2-Oxindole-3-acetic acid

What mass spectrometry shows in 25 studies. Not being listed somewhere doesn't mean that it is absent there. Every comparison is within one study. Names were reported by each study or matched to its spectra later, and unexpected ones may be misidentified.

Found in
• cecal contents (Mus musculus); 4 studies
• blood plasma (Homo sapiens); 3 studies
• urine (Homo sapiens); 3 studies
• blood serum (Mus musculus); 3 studies
• feces (Homo sapiens); 2 studies
• blood plasma (Mus musculus); 2 studies
• feces (Mus musculus); 2 studies
• colon contents (Mus musculus); 2 studies
• head (Drosophila melanogaster); 1 study
• intestinal lumen (Homo sapiens); 1 study
• stool (Homo sapiens); 1 study
• cecal contents (Mus musculus with Clostridioides difficile); 1 study
• lung (Mus musculus); 1 study
• blood plasma (Mus musculus with Plasmodium chabaudi); 1 study
• cecum (Mus musculus with Escherichia coli); 1 study
• cecum (Mus musculus); 1 study
• cecal contents (Mus musculus with Eggerthella lenta); 1 study
• large intestine contents (Mus musculus); 1 study
• large intestine contents (Mus musculus with Eggerthella lenta); 1 study
• small intestine contents (Mus musculus); 1 study
• small intestine contents (Mus musculus with Eggerthella lenta); 1 study
• heart (Mus musculus); 1 study
• colon mucosa (Mus musculus); 1 study
• stomach contents (Mus musculus); 1 study
• mid small intestine contents (Mus musculus); 1 study
• distal small intestine contents (Mus musculus); 1 study
• rumen fluid (Ovis aries); 1 study
• blood plasma (Rattus norvegicus); 1 study
• edible part (Zea mays); 1 study
• feces (microbial community with Homo sapiens); 1 study

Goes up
• amoxicillin vs vehicle [luminal contents of the cecum of C57BL/6 mice]: 2.8x (n=6)
• week 4 vs week 1 after diagnosis [stool of people with primary Clostridioides difficile infection]: 2.4x (n=36)
• age 24 months vs birth [feces of infants and young children]: 19x (n=40)
• conventionally raised vs germ-free [feces of adult male C57BL/6J mice]: 81x (n=9)

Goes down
• ozone vs air exposure, both on normal drinking water [serum of adult male C57BL/6J mice]: 4.9x (n=8)
• E. lenta AB12n2 colonization vs germ-free [serum of gnotobiotic male C57BL/6J mice]: 1.9x (n=4)
• 30 h after C. difficile challenge vs before challenge [cecal content of cefoperazone-treated adult C57BL/6 mice]: 2.4x (n=7)
• ozone vs air, both on control water [lung tissue of adult male C57BL/6J mice]: 2.9x (n=8)